## nxf-2 (Nuclear RNA export factor 2), Caenorhabditis elegans

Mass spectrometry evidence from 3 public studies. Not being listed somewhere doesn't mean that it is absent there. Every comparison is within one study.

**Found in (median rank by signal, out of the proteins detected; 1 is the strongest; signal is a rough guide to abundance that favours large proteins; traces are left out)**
- young adult	rank 3700 of 5400 (1 study)
- whole animal	rank 4200 of 6000 (1 study)

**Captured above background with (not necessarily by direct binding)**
- oligo(dT) pull-downs from young adult wild-type Caenorhabditis elegans worms | UV-crosslinked vs non-crosslinked oligo(dT) capture, wild type | quantified only in WT crosslinked (n=2)